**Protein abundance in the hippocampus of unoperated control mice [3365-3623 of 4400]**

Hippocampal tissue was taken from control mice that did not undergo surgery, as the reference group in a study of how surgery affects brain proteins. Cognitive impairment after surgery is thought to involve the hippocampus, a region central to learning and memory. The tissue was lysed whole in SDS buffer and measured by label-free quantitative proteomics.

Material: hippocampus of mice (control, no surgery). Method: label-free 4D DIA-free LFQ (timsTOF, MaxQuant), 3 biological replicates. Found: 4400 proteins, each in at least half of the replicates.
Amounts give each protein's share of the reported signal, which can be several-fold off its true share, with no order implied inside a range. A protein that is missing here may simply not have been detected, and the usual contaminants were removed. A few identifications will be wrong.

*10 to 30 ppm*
* Serine/threonine-protein kinase LMTK1 (Aatk)
* ATP-binding cassette sub-family F member 3 (Abcf3)
* Acyl-CoA-binding domain-containing protein 5 (Acbd5)
* Acyl-coenzyme A thioesterase 2, mitochondrial (Acot2)
* Lysophosphatidic acid phosphatase type 6 (Acp6)
* AFG1-like ATPase (Afg1l)
* Alkyldihydroxyacetonephosphate synthase, peroxisomal (Agps)
* Ankyrin repeat domain-containing protein 17 (Ankrd17)
* Acidic leucine-rich nuclear phosphoprotein 32 family member B (Anp32b)
* Annexin A4 (Anxa4)
* ADP-ribosylation factor GTPase-activating protein 3 (Arfgap3)
* Armadillo-like helical domain-containing protein 3 (Armh3)
* Actin-related protein 2/3 complex subunit 1B (Arpc1b)
* Arpin (Arpin)
* Arylsulfatase A (Arsa)
* Autophagy-related protein 16-1 (Atg16l1)
* BAG family molecular chaperone regulator 4 (Bag4)
* B-cell receptor-associated protein 29 (Bcap29)
* Breast cancer anti-estrogen resistance protein 1 (Bcar1)
* Calcium/calmodulin-dependent protein kinase II inhibitor 2 (Camk2n2/Camk2n1)
* Voltage-dependent calcium channel beta subunit-associated regulatory protein (Cbarp)
* Mitochondrial potassium channel (Ccdc51)
* Cell division cycle protein 23 homolog (Cdc23)
* CUGBP Elav-like family member 4 (Celf4)
* Charged multivesicular body protein 2a (Chmp2a)
* COX assembly mitochondrial protein homolog (Cmc1)
* Cytochrome c oxidase assembly factor 6 homolog (Coa6)
* Corticotropin-releasing factor-binding protein (Crhbp)
* Cytohesin-1 (Cyth1)
* Cytohesin-3 (Cyth3)
* Triacylglycerol hydrolase DDHD2 (Ddhd2)
* Translation initiation factor eIF2B subunit beta (Eif2b2)
* ER membrane protein complex subunit 4 (Emc4)
* Protein FAM171B (Fam171b)
* FGFR1 oncogene partner 2 homolog (Fgfr1op2)
* Peptidyl-prolyl cis-trans isomerase FKBP5 (Fkbp5)
* FERM domain-containing protein 4A (Frmd4a)
* Alpha-ketoglutarate-dependent dioxygenase FTO (Fto)
* Gamma-aminobutyric acid receptor subunit alpha-5 (Gabra5)
* Vitamin D-binding protein (Gc)
* Golgi to ER traffic protein 4 homolog (Get4)
* Beta-galactosidase (Glb1)
* Glutaredoxin-2, mitochondrial (Glrx2)
* Golgin subfamily A member 4 (Golga4)
* Golgin subfamily A member 5 (Golga5)
* Alanine aminotransferase 2 (Gpt2)
* G-rich sequence factor 1 (Grsf1)
* Gasdermin-E (Gsdme)
* Guanylate cyclase soluble subunit alpha-1 (Gucy1a1)
* Histone deacetylase 1 (Hdac1)
* Isoamyl acetate-hydrolyzing esterase 1 homolog (Iah1)
* Immunoglobulin superfamily member 21 (Igsf21)
* Protein jagunal homolog 1 (Jagn1)
* Janus kinase and microtubule-interacting protein 3 (Jakmip3)
* Voltage-gated potassium channel KCNC2 (Kcnc2)
* Kininogen-1 (Kng1)
* Endoribonuclease LACTB2 (Lactb2)
* Lysosome-associated membrane glycoprotein 2 (Lamp2)
* Ragulator complex protein LAMTOR1 (Lamtor1)
* G-protein coupled receptor-associated protein LMBRD2 (Lmbrd2)
* Acyl-CoA:lysophosphatidylglycerol acyltransferase 1 (Lpgat1)
* Leucine-rich repeat-containing protein 4C (Lrrc4c)
* Volume-regulated anion channel subunit LRRC8D (Lrrc8d)
* LYR motif-containing protein 4 (Lyrm4)
* LysM and putative peptidoglycan-binding domain-containing protein 2 (Lysmd2)
* Mitogen-activated protein kinase kinase kinase 5 (Map3k5)
* Methylmalonyl-CoA epimerase, mitochondrial (Mcee)
* Mitoguardin 2 (Miga2)
* Protein MIX23 (Mix23)
* Multiple PDZ domain protein (Mpdz)
* Metallophosphoesterase MPPED2 (Mpped2)
* Large ribosomal subunit protein mL41 (Mrpl41)
* Small ribosomal subunit protein uS17m (Mrps17)
* Alpha-N-acetylgalactosaminidase (Naga)
* Protein arginine methyltransferase NDUFAF7, mitochondrial (Ndufaf7)
* Serine/threonine-protein kinase Nek7 (Nek7)
* NHL repeat-containing protein 2 (Nhlrc2)
* Ribosyldihydronicotinamide dehydrogenase [quinone] (Nqo2)
* 7-methylguanosine phosphate-specific 5'-nucleotidase (Nt5c3b)
* Protein numb homolog (Numb)
* Nuclear pore complex protein Nup93 (Nup93)
* Protein kinase C and casein kinase II substrate protein 3 (Pacsin3)
* Serine/threonine-protein kinase PAK 5 (Pak5)
* Retinal rod rhodopsin-sensitive cGMP 3',5'-cyclic phosphodiesterase subunit delta (Pde6d)
* PDZ domain-containing protein 8 (Pdzd8)
* PHD finger-like domain-containing protein 5A (Phf5a)
* Phosphatidylinositol 3-kinase regulatory subunit alpha (Pik3r1)
* Plexin-D1 (Plxnd1)
* Pinin (Pnn)
* Polymerase delta-interacting protein 2 (Poldip2)
* DNA-directed RNA polymerase II subunit RPB1 (Polr2a)
* E3 ubiquitin-protein ligase PPP1R11 (Ppp1r11)
* Serine/threonine-protein phosphatase 2A 55 kDa regulatory subunit B gamma isoform (Ppp2r2c)
* Protein kinase C delta type (Prkcd)
* Prominin-1 (Prom1)
* Proteasome activator complex subunit 2 (Psme2)
* Proteasome activator complex subunit 3 (Psme3)
* Proteasome inhibitor PI31 subunit (Psmf1)
* 6-pyruvoyl tetrahydrobiopterin synthase (Pts)
* Pumilio homolog 1 (Pum1)
* Ras-related protein Rab-33A (Rab33a)
* Rab9 effector protein with kelch motifs (Rabepk)
* Splicing factor 45 (Rbm17)
* GTP-binding protein REM 2 (Rem2)
* Protein RER1 (Rer1)
* Retinaldehyde-binding protein 1 (Rlbp1)
* RING finger protein 141 (Rnf141)
* Regulation of nuclear pre-mRNA domain-containing protein 1A (Rprd1a)
* RWD domain-containing protein 1 (Rwdd1)
* Sodium channel protein type 1 subunit alpha (Scn1a)
* Protein SCO2 homolog, mitochondrial (Sco2)
* Protein adenylyltransferase SelO, mitochondrial (Selenoo)
* Selenide, water dikinase 1 (Sephs1)
* Solute carrier family 23 member 2 (Slc23a2)
* Solute carrier family 25 member 44 (Slc25a44)
* Sodium/hydrogen exchanger 7 (Slc9a7)
* SWI/SNF-related matrix-associated actin-dependent regulator of chromatin subfamily D member 1 (Smarcd1)
* Synaptosomal-associated protein 23 (Snap23)
* U1 small nuclear ribonucleoprotein A (Snrpa)
* Sorting nexin-16 (Snx16)
* Mitochondrial inner membrane m-AAA protease component paraplegin (Spg7)
* Testican-2 (Spock2)
* Spondin-1 (Spon1)
* Sprouty-related, EVH1 domain-containing protein 1 (Spred1)
* SPRY domain-containing protein 4 (Spryd4)
* Syntaxin-4 (Stx4)
* F-box-like/WD repeat-containing protein TBL1XR1 (Tbl1xr1/Tbl1x)
* FAST kinase domain-containing protein 4 (Tbrg4)
* Tudor and KH domain-containing protein (Tdrkh)
* Rho guanine nucleotide exchange factor TIAM1 (Tiam1)
* Transmembrane protein 121B (Tmem121b)
* Thioredoxin-related transmembrane protein 1 (Tmx1)
* Torsin-1A-interacting protein 1 (Tor1aip1)
* Multifunctional methyltransferase subunit TRM112-like protein (Trmt112)
* Tau-tubulin kinase 1 (Ttbk1)
* Tetratricopeptide repeat protein 38 (Ttc38)
* Tetratricopeptide repeat protein 9C (Ttc9c)
* Dolichyl-diphosphooligosaccharide--protein glycosyltransferase subunit TUSC3 (Tusc3)
* Nucleolar transcription factor 1 (Ubtf)
* UBX domain-containing protein 2B (Ubxn2b)
* Uridine 5'-monophosphate synthase (Umps)
* Vacuolar protein-sorting-associated protein 36 (Vps36)
* Vacuolar protein sorting-associated protein 37C (Vps37c)
* Xaa-Pro aminopeptidase 3 (Xpnpep3)

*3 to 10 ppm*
* ADP-dependent glucokinase (Adpgk)
* Mineralization regulator ANKH (Ankh)
* ADP-ribosylation factor-like protein 15 (Arl15)
* Tether containing UBX domain for GLUT4 (Aspscr1)
* BRISC and BRCA1-A complex member 1 (Babam1)
* Bcl-2-like protein 2 (Bcl2l2)
* Golgi-resident adenosine 3',5'-bisphosphate 3'-phosphatase (Bpnt2)
* BRCA1-associated protein (Brap)
* Transcription factor BTF3 (Btf3)
* Voltage-dependent L-type calcium channel subunit alpha-1C (Cacna1c/Cacna1d)
* Cytosolic arginine sensor for mTORC1 subunit 2 (Castor2)
* Cyclin-dependent kinase 18 (Cdk18)
* Carboxylesterase 1C (Ces1c)
* CDGSH iron-sulfur domain-containing protein 2 (Cisd2)
* Claudin-12 (Cldn12)
* C-type lectin domain family 2 member L (Clec2l)
* Methylosome subunit pICln (Clns1a)
* Contactin-3 (Cntn3)
* Coilin (Coil)
* Cytochrome c oxidase subunit 7A2-like, mitochondrial (Cox7a2l)
* Peroxisomal carnitine O-octanoyltransferase (Crot)
* Cartilage acidic protein 1 (Crtac1)
* Quinone oxidoreductase-like protein 2 (Cryzl2)
* Casein kinase I isoform epsilon (Csnk1e)
* Protein Dr1 (Dr1)
* Double zinc ribbon and ankyrin repeat-containing protein 1 (Dzank1)
* EGF-like repeat and discoidin I-like domain-containing protein 3 (Edil3)
* Epidermal growth factor receptor (Egfr)
* Eukaryotic translation initiation factor 4E-binding protein 2 (Eif4ebp2)
* Protein FAM163B (Fam163b)
* Protein FAM234B (Fam234b)
* F-box only protein 21 (Fbxo21)
* F-box only protein 7 (Fbxo7)
* Gamma-aminobutyric acid receptor subunit alpha-3 (Gabra3)
* N-acetylgalactosamine kinase (Galk2)
* FAD-linked sulfhydryl oxidase ALR (Gfer)
* GMP reductase 2 (Gmpr2)
* Golgi-associated PDZ and coiled-coil motif-containing protein (Gopc)
* Glypican-5 (Gpc5)
* G protein-coupled receptor kinase 6 (Grk6)
* HBS1-like protein (Hbs1l)
* E3 ubiquitin-protein ligase HECTD3 (Hectd3)
* High mobility group nucleosome-binding domain-containing protein 5 (Hmgn5)
* Integrin alpha-6 (Itga6)
* A-type potassium channel modulatory protein KCNIP2 (Kcnip2)
* Volume-regulated anion channel subunit LRRC8C (Lrrc8c)
* Methionine--tRNA ligase, mitochondrial (Mars2)
* Muscleblind-like protein 2 (Mbnl2/Mbnl1)
* Magnesium-dependent phosphatase 1 (Mdp1)
* Major facilitator superfamily domain-containing protein 4A (Mfsd4a)
* E3 ubiquitin-protein ligase MGRN1 (Mgrn1)
* Methylmalonic aciduria type A homolog, mitochondrial (Mmaa)
* Mannose-P-dolichol utilization defect 1 protein (Mpdu1)
* Large ribosomal subunit protein uL11m (Mrpl11)
* Large ribosomal subunit protein mL46 (Mrpl46)
* Major urinary protein 6 (Mup6/Mup17/Mup11/…)
* Multivesicular body subunit 12B (Mvb12b)
* Major vault protein (Mvp)
* N-acylethanolamine-hydrolyzing acid amidase (Naaa)
* Nicotinate phosphoribosyltransferase (Naprt)
* Nicastrin (Ncstn)
* H/ACA ribonucleoprotein complex subunit 2 (Nhp2)
* Protein Niban 2 (Niban2)
* NAD(P)H dehydrogenase [quinone] 1 (Nqo1)
* Glucocorticoid receptor (Nr3c1)
* Cytosolic 5'-nucleotidase 1A (Nt5c1a)
* NudC domain-containing protein 1 (Nudcd1)
* Nuclear pore complex protein Nup133 (Nup133)
* Nuclear RNA export factor 1 (Nxf1)
* Neuroendocrine convertase 2 (Pcsk2)
* Pleckstrin homology domain-containing family B member 1 (Plekhb1)
* Plasminogen receptor (KT) (Plgrkt)
* DNA-directed RNA polymerases I, II, and III subunit RPABC3 (Polr2h)
* Peptidyl-prolyl cis-trans isomerase H (Ppih)
* Protein phosphatase 1 regulatory subunit 16A (Ppp1r16a)
* Proteasome assembly chaperone 1 (Psmg1)
* Protein tyrosine phosphatase type IVA 1 (Ptp4a1)
* UPF0598 protein C8orf82 homolog (Q8VE95)
* Uncharacterized protein C2orf72 homolog (Q9CYS6)
* RNA-binding protein 12 (Rbm12)
* Retinol dehydrogenase 11 (Rdh11)
* Reticulophagy regulator 2 (Retreg2)
* Regulating synaptic membrane exocytosis protein 3 (Rims3)
* Ribosomal protein eL22-like 1 (Rpl22l1)
* Protein transport protein Sec16A (Sec16a)
* Protein transport protein Sec61 subunit gamma (Sec61g)
* Translocation protein SEC62 (Sec62)
* Antithrombin-III (Serpinc1)
* Glia-derived nexin (Serpine2)
* SWI/SNF-related matrix-associated actin-dependent regulator of chromatin subfamily A member 2 (Smarca2)
* Small integral membrane protein 1 (Smim1)
* Small integral membrane protein 12 (Smim12)
* Sorting nexin-17 (Snx17)
* Signal transducer and activator of transcription 1 (Stat1)
* Spermatid perinuclear RNA-binding protein (Strbp)
* Syntaxin-8 (Stx8)
* Threonine--tRNA ligase, mitochondrial (Tars2)
* Tubulin-specific chaperone cofactor E-like protein (Tbcel)
* Transducin beta-like protein 2 (Tbl2)
* Rho guanine nucleotide exchange factor TIAM2 (Tiam2)
* Tomoregulin-1 (Tmeff1)
* Tryptophan 5-hydroxylase 2 (Tph2)
* tRNA methyltransferase 10 homolog C (Trmt10c)
* Tetratricopeptide repeat protein 19, mitochondrial (Ttc19)
* Protein tweety homolog 3 (Ttyh3)
* U2 snRNP-associated SURP motif-containing protein (U2surp)
* Ubiquitin-conjugating enzyme E2 E2 (Ube2e2/Ube2e3)
* Ubiquitin-conjugating enzyme E2 G1 (Ube2g1)
* Ubiquitin-conjugating enzyme E2 variant 2 (Ube2v2)
* Ubiquitin-protein ligase E3B (Ube3b)
* Regulator of nonsense transcripts 2 (Upf2)
* WD repeat-containing protein 20 (Wdr20)
* YjeF N-terminal domain-containing protein 3 (Yjefn3)
* YTH domain-containing family protein 1 (Ythdf1)
* CAAX prenyl protease 1 homolog (Zmpste24)